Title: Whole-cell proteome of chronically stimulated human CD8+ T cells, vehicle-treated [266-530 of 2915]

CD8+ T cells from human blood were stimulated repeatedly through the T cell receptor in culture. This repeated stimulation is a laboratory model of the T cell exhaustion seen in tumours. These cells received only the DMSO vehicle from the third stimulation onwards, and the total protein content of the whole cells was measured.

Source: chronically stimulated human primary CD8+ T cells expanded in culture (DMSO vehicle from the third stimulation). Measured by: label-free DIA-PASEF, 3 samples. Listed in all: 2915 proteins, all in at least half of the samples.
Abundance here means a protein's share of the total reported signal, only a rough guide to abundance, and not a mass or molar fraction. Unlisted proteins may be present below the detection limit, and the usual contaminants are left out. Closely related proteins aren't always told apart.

gene,name,abundance (%),seen in
TUBB6,Tubulin beta-6 chain,0.064,3/3
C1QBP,"Complement component 1 Q subcomponent-binding protein, mitochondrial",0.064,3/3
ATP5PO,"ATP synthase peripheral stalk subunit OSCP, mitochondrial",0.064,3/3
ANP32B,Acidic leucine-rich nuclear phosphoprotein 32 family member B,0.063,3/3
RPL36,Large ribosomal subunit protein eL36,0.063,3/3
HLA-B,"HLA class I histocompatibility antigen, B alpha chain",0.063,3/3
ACOT7,Cytosolic acyl coenzyme A thioester hydrolase,0.063,3/3
AIMP2,Aminoacyl tRNA synthase complex-interacting multifunctional protein 2,0.062,3/3
OLA1,Obg-like ATPase 1,0.062,3/3
MCM5,DNA replication licensing factor MCM5,0.062,3/3
ILF2,Interleukin enhancer-binding factor 2,0.062,3/3
PRPS2,Ribose-phosphate pyrophosphokinase 2,0.062,3/3
MYL12B/MYL12A,Myosin regulatory light chain 12B,0.061,3/3
RPS27,Small ribosomal subunit protein eS27,0.061,3/3
HNRNPD,Heterogeneous nuclear ribonucleoprotein D0,0.061,3/3
G6PD,Glucose-6-phosphate 1-dehydrogenase,0.061,3/3
DDX17,Probable ATP-dependent RNA helicase DDX17,0.061,3/3
RPL35,Large ribosomal subunit protein uL29,0.061,3/3
IQGAP1,Ras GTPase-activating-like protein IQGAP1,0.061,3/3
CASP3,Caspase-3,0.061,3/3
LSP1,Lymphocyte-specific protein 1,0.061,3/3
PSMB1,Proteasome subunit beta type-1,0.061,3/3
SLC2A1,"Solute carrier family 2, facilitated glucose transporter member 1",0.061,3/3
MCM6,DNA replication licensing factor MCM6,0.06,3/3
DDX3X,ATP-dependent RNA helicase DDX3X,0.06,3/3
ANXA11,Annexin A11,0.06,3/3
PSMC3,26S proteasome regulatory subunit 6A,0.06,3/3
SLC7A5,Large neutral amino acids transporter small subunit 1,0.06,3/3
IARS1,"Isoleucine--tRNA ligase, cytoplasmic",0.059,3/3
PSME3,Proteasome activator complex subunit 3,0.059,3/3
S100A11,Protein S100-A11,0.059,3/3
OXCT1,"Succinyl-CoA:3-ketoacid coenzyme A transferase 1, mitochondrial",0.059,3/3
SRSF7,Serine/arginine-rich splicing factor 7,0.058,3/3
RPL28,Large ribosomal subunit protein eL28,0.058,3/3
DARS1,"Aspartate--tRNA ligase, cytoplasmic",0.058,3/3
PSMA4,Proteasome subunit alpha type-4,0.058,3/3
RPL10A,Large ribosomal subunit protein uL1,0.058,3/3
MCM2,DNA replication licensing factor MCM2,0.057,3/3
PSMB3,Proteasome subunit beta type-3,0.057,3/3
RPL7,Large ribosomal subunit protein uL30,0.057,3/3
ACTN1,Alpha-actinin-1,0.057,3/3
EIF4G1,Eukaryotic translation initiation factor 4 gamma 1,0.057,3/3
RPL23A,Large ribosomal subunit protein uL23,0.057,3/3
SRI,Sorcin,0.057,3/3
RPL5,Large ribosomal subunit protein uL18,0.057,3/3
RPL23,Large ribosomal subunit protein uL14,0.057,3/3
STMN1,Stathmin,0.057,3/3
UBE2I,SUMO-conjugating enzyme UBC9,0.057,3/3
PSMB2,Proteasome subunit beta type-2,0.057,3/3
PSMB9,Proteasome subunit beta type-9,0.057,3/3
KPNA3,Importin subunit alpha-4,0.056,3/3
CPOX,"Oxygen-dependent coproporphyrinogen-III oxidase, mitochondrial",0.056,3/3
HADHB,"Trifunctional enzyme subunit beta, mitochondrial",0.056,3/3
RPS20,Small ribosomal subunit protein uS10,0.056,3/3
HYOU1,Hypoxia up-regulated protein 1,0.056,3/3
ARPC3,Actin-related protein 2/3 complex subunit 3,0.055,3/3
PAFAH1B2,Platelet-activating factor acetylhydrolase IB subunit alpha2,0.055,3/3
DLST,"Dihydrolipoyllysine-residue succinyltransferase component of 2-oxoglutarate dehydrogenase complex, mitochondrial",0.055,3/3
RUVBL2,RuvB-like 2,0.055,3/3
FAM162A,Protein FAM162A,0.055,3/3
ECH1,"Delta(3,5)-Delta(2,4)-dienoyl-CoA isomerase, mitochondrial",0.055,3/3
AIP,AH receptor-interacting protein,0.055,3/3
HSPH1,Heat shock protein 105 kDa,0.055,3/3
SRSF1,Serine/arginine-rich splicing factor 1,0.055,3/3
ADSS2,Adenylosuccinate synthetase isozyme 2,0.055,3/3
SOD1,Superoxide dismutase [Cu-Zn],0.054,3/3
PSMA3,Proteasome subunit alpha type-3,0.054,3/3
PNP,Purine nucleoside phosphorylase,0.054,3/3
RAB6A,Ras-related protein Rab-6A,0.053,3/3
PSMC2,26S proteasome regulatory subunit 7,0.053,3/3
TXN,Thioredoxin,0.053,3/3
CCT6A,T-complex protein 1 subunit zeta,0.053,3/3
BSG,Basigin,0.053,3/3
LRPPRC,"Leucine-rich PPR motif-containing protein, mitochondrial",0.053,3/3
RHOA,Transforming protein RhoA,0.053,3/3
HK1,Hexokinase-1,0.053,3/3
SNRPD2,Small nuclear ribonucleoprotein Sm D2,0.053,3/3
RPL35A,Large ribosomal subunit protein eL33,0.053,3/3
NME2,Nucleoside diphosphate kinase B,0.052,3/3
TXNL1,Thioredoxin-like protein 1,0.052,3/3
GLO1,Lactoylglutathione lyase,0.052,3/3
ALDOC,Fructose-bisphosphate aldolase C,0.052,3/3
GANAB,Neutral alpha-glucosidase AB,0.052,3/3
RPL13A,Large ribosomal subunit protein uL13,0.052,3/3
RPS11,Small ribosomal subunit protein uS17,0.052,3/3
ME2,"NAD-dependent malic enzyme, mitochondrial",0.052,3/3
GSR,"Glutathione reductase, mitochondrial",0.052,3/3
NUDC,Nuclear migration protein nudC,0.052,3/3
EIF3F,Eukaryotic translation initiation factor 3 subunit F,0.051,3/3
ERO1A,ERO1-like protein alpha,0.051,3/3
PRMT1,Protein arginine N-methyltransferase 1,0.051,3/3
ATP5PB,"ATP synthase peripheral stalk subunit b, mitochondrial",0.051,3/3
DDX1,ATP-dependent RNA helicase DDX1,0.051,3/3
EIF3E,Eukaryotic translation initiation factor 3 subunit E,0.051,3/3
HNRNPL,Heterogeneous nuclear ribonucleoprotein L,0.051,3/3
DDOST,Dolichyl-diphosphooligosaccharide--protein glycosyltransferase 48 kDa subunit,0.051,3/3
GARS1,Glycine--tRNA ligase,0.051,3/3
ACAA2,"3-ketoacyl-CoA thiolase, mitochondrial",0.05,3/3
B2M,Beta-2-microglobulin,0.05,3/3
EIF3C,Eukaryotic translation initiation factor 3 subunit C,0.05,3/3
TAF15,TATA-binding protein-associated factor 2N,0.05,3/3
HNRNPA3,Heterogeneous nuclear ribonucleoprotein A3,0.05,3/3
PSMA5,Proteasome subunit alpha type-5,0.05,3/3
SERPINB1,Leukocyte elastase inhibitor,0.05,3/3
PSAT1,Phosphoserine aminotransferase,0.05,3/3
SAR1A,Small COPII coat GTPase SAR1A,0.05,3/3
ACLY,ATP-citrate synthase,0.05,3/3
UGP2,UTP--glucose-1-phosphate uridylyltransferase,0.05,3/3
AHCY,Adenosylhomocysteinase,0.05,3/3
EIF3A,Eukaryotic translation initiation factor 3 subunit A,0.05,3/3
KHSRP,Far upstream element-binding protein 2,0.05,3/3
RPS24,Small ribosomal subunit protein eS24,0.049,3/3
ILF3,Interleukin enhancer-binding factor 3,0.049,3/3
RRM2,Ribonucleoside-diphosphate reductase subunit M2,0.049,3/3
DDX21,Nucleolar RNA helicase 2,0.049,3/3
GMPS,GMP synthase [glutamine-hydrolyzing],0.048,3/3
EIF4A3,Eukaryotic initiation factor 4A-III,0.048,3/3
ATP1A1,Sodium/potassium-transporting ATPase subunit alpha-1,0.048,3/3
ANXA1,Annexin A1,0.047,3/3
SRP14,Signal recognition particle 14 kDa protein,0.047,3/3
DDX49,Probable ATP-dependent RNA helicase DDX49,0.047,3/3
RPL17,Large ribosomal subunit protein uL22,0.047,3/3
PPM1G,Protein phosphatase 1G,0.047,3/3
PSME2,Proteasome activator complex subunit 2,0.047,3/3
EIF3B,Eukaryotic translation initiation factor 3 subunit B,0.047,3/3
MVP,Major vault protein,0.047,3/3
RBM8A,RNA-binding protein 8A,0.047,3/3
MCM7,DNA replication licensing factor MCM7,0.047,3/3
RANBP1,Ran-specific GTPase-activating protein,0.047,3/3
IPO4,Importin-4,0.047,3/3
VDAC3,Non-selective voltage-gated ion channel VDAC3,0.046,3/3
CSE1L,Exportin-2,0.046,3/3
HNRNPM,Heterogeneous nuclear ribonucleoprotein M,0.046,3/3
MCM4,DNA replication licensing factor MCM4,0.046,3/3
ETF1,Eukaryotic peptide chain release factor subunit 1,0.046,3/3
SF3B1,Splicing factor 3B subunit 1,0.046,3/3
PUF60,Poly(U)-binding-splicing factor PUF60,0.045,3/3
ERP29,Endoplasmic reticulum resident protein 29,0.045,3/3
ARF3/ARF1,ADP-ribosylation factor 3,0.045,3/3
SF3B3,Splicing factor 3B subunit 3,0.045,3/3
EIF3K,Eukaryotic translation initiation factor 3 subunit K,0.045,3/3
TOMM40,Mitochondrial import receptor subunit TOM40 homolog,0.045,3/3
CDC42,Cell division control protein 42 homolog,0.045,3/3
DDX5,Probable ATP-dependent RNA helicase DDX5,0.044,3/3
IPO5,Importin-5,0.044,3/3
PSMD6,26S proteasome non-ATPase regulatory subunit 6,0.044,3/3
CTPS1,CTP synthase 1,0.044,3/3
ACADM,"Medium-chain specific acyl-CoA dehydrogenase, mitochondrial",0.044,3/3
UTP18,U3 small nucleolar RNA-associated protein 18 homolog,0.044,3/3
PSMD14,26S proteasome non-ATPase regulatory subunit 14,0.044,3/3
DHX9,ATP-dependent RNA helicase A,0.044,3/3
MYO1G,Unconventional myosin-Ig,0.044,3/3
UBQLN1,Ubiquilin-1,0.043,3/3
SFPQ,"Splicing factor, proline- and glutamine-rich",0.043,3/3
ATP1B3,Sodium/potassium-transporting ATPase subunit beta-3,0.043,3/3
ERP44,Endoplasmic reticulum resident protein 44,0.043,3/3
ITGB2,Integrin beta-2,0.043,3/3
APRT,Adenine phosphoribosyltransferase,0.043,3/3
PSMC5,26S proteasome regulatory subunit 8,0.043,3/3
CAPZB,F-actin-capping protein subunit beta,0.043,3/3
YWHAG,14-3-3 protein gamma,0.043,3/3
RAB11B,Ras-related protein Rab-11B,0.042,3/3
CNDP2,Cytosolic non-specific dipeptidase,0.042,3/3
LMAN1,Protein ERGIC-53,0.042,3/3
MYDGF,Myeloid-derived growth factor,0.042,3/3
MT-ATP6,ATP synthase F(0) complex subunit a,0.042,3/3
SND1,Staphylococcal nuclease domain-containing protein 1,0.042,3/3
RARS1,"Arginine--tRNA ligase, cytoplasmic",0.042,3/3
AK2,"Adenylate kinase 2, mitochondrial",0.042,3/3
RPN1,Dolichyl-diphosphooligosaccharide--protein glycosyltransferase subunit 1,0.042,3/3
PTBP1,Polypyrimidine tract-binding protein 1,0.042,3/3
RAB5C,Ras-related protein Rab-5C,0.042,3/3
PTPRCAP,Protein tyrosine phosphatase receptor type C-associated protein,0.042,3/3
BAX,Apoptosis regulator BAX,0.041,3/3
MAGOH/MAGOHB,Protein mago nashi homolog,0.041,3/3
ESYT1,Extended synaptotagmin-1,0.041,3/3
RPL29,Large ribosomal subunit protein eL29,0.041,3/3
CCT7,T-complex protein 1 subunit eta,0.041,3/3
GART,Trifunctional purine biosynthetic protein adenosine-3,0.041,3/3
HSP90AB4P,Putative heat shock protein HSP 90-beta 4,0.041,3/3
UGGT1,UDP-glucose:glycoprotein glucosyltransferase 1,0.041,3/3
NAPA,Alpha-soluble NSF attachment protein,0.041,3/3
AHSA1,Activator of 90 kDa heat shock protein ATPase homolog 1,0.041,3/3
RPS12,Small ribosomal subunit protein eS12,0.04,3/3
EIF5B,Eukaryotic translation initiation factor 5B,0.04,3/3
PSMB8,Proteasome subunit beta type-8,0.04,3/3
STOML2,"Stomatin-like protein 2, mitochondrial",0.04,3/3
HPRT1,Hypoxanthine-guanine phosphoribosyltransferase,0.04,3/3
CAB39,Calcium-binding protein 39,0.04,3/3
RAB14,Ras-related protein Rab-14,0.04,3/3
XRCC5,X-ray repair cross-complementing protein 5,0.04,3/3
PPP2R1A,Serine/threonine-protein phosphatase 2A 65 kDa regulatory subunit A alpha isoform,0.04,3/3
ETFA,"Electron transfer flavoprotein subunit alpha, mitochondrial",0.04,3/3
PPP2CA,Serine/threonine-protein phosphatase 2A catalytic subunit alpha isoform,0.04,3/3
SLC2A3,"Solute carrier family 2, facilitated glucose transporter member 3",0.04,3/3
USP14,Ubiquitin carboxyl-terminal hydrolase 14,0.04,3/3
SRSF6,Serine/arginine-rich splicing factor 6,0.04,3/3
PGRMC1,Membrane-associated progesterone receptor component 1,0.04,3/3
DHX15,ATP-dependent RNA helicase DHX15,0.039,3/3
CACYBP,Calcyclin-binding protein,0.039,3/3
KPNA2,Importin subunit alpha-1,0.039,3/3
MRPL12,Large ribosomal subunit protein bL12m,0.039,3/3
NARS1,"Asparagine--tRNA ligase, cytoplasmic",0.039,3/3
KARS1,Lysine--tRNA ligase,0.039,3/3
TAP1,Antigen peptide transporter 1,0.039,3/3
WDR77,Methylosome protein WDR77,0.039,3/3
PSMD7,26S proteasome non-ATPase regulatory subunit 7,0.038,3/3
CSNK2A1,Casein kinase II subunit alpha,0.038,3/3
NUDT5,ADP-sugar pyrophosphatase,0.038,3/3
NIT2,Omega-amidase NIT2,0.038,3/3
ANXA4,Annexin A4,0.038,3/3
FSCN1,Fascin,0.038,3/3
FARSB,Phenylalanine--tRNA ligase beta subunit,0.037,3/3
HNRNPF,Heterogeneous nuclear ribonucleoprotein F,0.037,3/3
EFHD2,EF-hand domain-containing protein D2,0.037,3/3
HSP90AB2P,Putative heat shock protein HSP 90-beta 2,0.037,2/3
PSMA2,Proteasome subunit alpha type-2,0.037,3/3
TXNDC5,Thioredoxin domain-containing protein 5,0.037,3/3
SF3B2,Splicing factor 3B subunit 2,0.037,3/3
NASP,Nuclear autoantigenic sperm protein,0.037,3/3
FERMT3,Fermitin family homolog 3,0.037,3/3
EIF3M,Eukaryotic translation initiation factor 3 subunit M,0.037,3/3
SERBP1,SERPINE1 mRNA-binding protein 1,0.036,3/3
SEC11A,Signal peptidase complex catalytic subunit SEC11A,0.036,3/3
RSL1D1,Ribosomal L1 domain-containing protein 1,0.036,3/3
CAND1,Cullin-associated NEDD8-dissociated protein 1,0.036,3/3
FDPS,Farnesyl pyrophosphate synthase,0.036,3/3
ICAM3,Intercellular adhesion molecule 3,0.036,3/3
BLMH,Bleomycin hydrolase,0.036,3/3
PCK2,"Phosphoenolpyruvate carboxykinase [GTP], mitochondrial",0.036,3/3
ELAVL1,ELAV-like protein 1,0.036,3/3
FUS,RNA-binding protein FUS,0.036,3/3
CSK,Tyrosine-protein kinase CSK,0.036,3/3
LONP1,"Lon protease homolog, mitochondrial",0.036,3/3
G3BP1,Ras GTPase-activating protein-binding protein 1,0.035,3/3
ADH5,Alcohol dehydrogenase class-3,0.035,3/3
BACC1,BPTF-associated chromatin complex component 1,0.035,3/3
YARS1,"Tyrosine--tRNA ligase, cytoplasmic",0.035,3/3
RHOG,Rho-related GTP-binding protein RhoG,0.035,3/3
RPL36AL,Ribosomal protein eL42-like,0.035,3/3
PGD,"6-phosphogluconate dehydrogenase, decarboxylating",0.035,3/3
SEC24C,Protein transport protein Sec24C,0.034,3/3
ATP2A2,Sarcoplasmic/endoplasmic reticulum calcium ATPase 2,0.034,3/3
UBE2V1,Ubiquitin-conjugating enzyme E2 variant 1,0.034,3/3
TYMS,Thymidylate synthase,0.034,3/3
RPN2,Dolichyl-diphosphooligosaccharide--protein glycosyltransferase subunit 2,0.034,3/3
RAC1,Ras-related C3 botulinum toxin substrate 1,0.034,3/3
DAD1,Dolichyl-diphosphooligosaccharide--protein glycosyltransferase subunit DAD1,0.034,3/3
FKBP4,Peptidyl-prolyl cis-trans isomerase FKBP4,0.034,3/3
TMED9,Transmembrane emp24 domain-containing protein 9,0.034,3/3
MATR3,Matrin-3,0.034,3/3
TSFM,"Elongation factor Ts, mitochondrial",0.034,3/3
NONO,Non-POU domain-containing octamer-binding protein,0.034,3/3
IMMT,MICOS complex subunit MIC60,0.034,3/3
RAB27A,Ras-related protein Rab-27A,0.034,3/3
SF3A2,Splicing factor 3A subunit 2,0.033,3/3
ECI1,"Enoyl-CoA delta isomerase 1, mitochondrial",0.033,3/3
EFTUD2,116 kDa U5 small nuclear ribonucleoprotein component,0.033,3/3
UBE2D3,Ubiquitin-conjugating enzyme E2 D3,0.033,3/3
TRA2B,Transformer-2 protein homolog beta,0.033,3/3
MARS1,"Methionine--tRNA ligase, cytoplasmic",0.033,3/3
BZW1,eIF5-mimic protein 2,0.033,3/3
EIF4H,Eukaryotic translation initiation factor 4H,0.033,3/3
VBP1,Prefoldin subunit 3,0.033,3/3
TARS1,"Threonine--tRNA ligase 1, cytoplasmic",0.032,3/3